Tmem131l Transmembrane protein 131-like, Mus musculus

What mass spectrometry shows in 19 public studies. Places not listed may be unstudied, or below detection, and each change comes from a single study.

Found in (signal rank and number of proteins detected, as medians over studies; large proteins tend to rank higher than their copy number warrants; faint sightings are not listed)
MIN6 cells — rank 1200 of 8300 (1 study)
activated CD4+ T cells — rank 2200 of 4600 (2 studies, 2000 to 2400)
neural stem cells — rank 2800 of 6200 (2 studies, 1200 to 4400)
embryonic stem cells — rank 4000 of 7200 (1 study)
somites — rank 4200 of 7800 (1 study)
anterior presomitic mesoderm — rank 4300 of 7800 (1 study)
mini-oocytes — rank 4100 of 6000 (1 study)
posterior presomitic mesoderm — rank 4800 of 7800 (1 study)
thymus — rank 5200 of 7900 (2 studies, 5000 to 5400)
T cells — rank 5100 of 7400 (1 study)

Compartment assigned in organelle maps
endoplasmic reticulum — cortical neurons

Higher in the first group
activated vs naive, in primary B cells from mouse lymph nodes: 1.5-fold (n=3)
anti-CD40 + IL-4 (40 h) vs naive, in B cells purified from lymph nodes of adult C57BL/6 mice: 1.5-fold (n=3)
anti-IgM (40 h) vs naive, in B cells purified from lymph nodes of adult C57BL/6 mice: 1.7-fold (n=3)
anti-IgM + anti-CD40 (40 h) vs naive, in B cells purified from lymph nodes of adult C57BL/6 mice: 1.9-fold (n=3)
anti-IgM + anti-CD40 + IL-4 (40 h) vs naive, in B cells purified from lymph nodes of adult C57BL/6 mice: 2.1-fold (n=3)
anti-IgM + IL-4 (40 h) vs naive, in B cells purified from lymph nodes of adult C57BL/6 mice: 2.2-fold (n=3)
CD3/CD28 activation for 24 h vs non-stimulated, empty vector, in primary CD4+ T cells from mice transduced with an empty vector: 2.4-fold (n=4)
CD3/CD28 activation for 48 h vs non-stimulated, empty vector, in primary CD4+ T cells from mice transduced with an empty vector: 2.2-fold (n=4)
CD3/CD28 stimulation for 48 h vs not stimulated, Foxk1 knockout, in CD8+ T cells from wild-type mice: 2.6-fold (n=4)

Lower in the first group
MYCi361 vs untreated, both activated, in primary B cells from mouse lymph nodes: 2.3-fold (n=3)
TLR9 ligand added vs none, in wild-type B cells stimulated with anti-IgM and anti-CD40, in splenic CD23+ B cells from mice, purified and stimulated in vitro: 1.3-fold (n=4)
TLR9 ligand added vs none, in Rock1 knockout B cells stimulated with anti-IgM and anti-CD40, in splenic CD23+ B cells from mice, purified and stimulated in vitro: 1.4-fold (n=4)
LPS (24 h) vs untreated, in wild type cells, in immortalized adult-derived mouse microglial (IMG) cells: 1.9-fold (n=3)
osmotic stress (sucrose 450 mosm/L, 24 h) vs control medium, both mock transfected, in mouse embryonic fibroblast (MEF) cells: quantified only in mock control (n=5)
fluvastatin pre-treatment vs none, both LPS + IL-4 in normal medium, in splenic B cells from adult C57BL/6J mice: 1.6-fold (n=4)

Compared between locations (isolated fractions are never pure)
cTECs vs mTECs, in Mus musculus: 1.4-fold higher (n=3)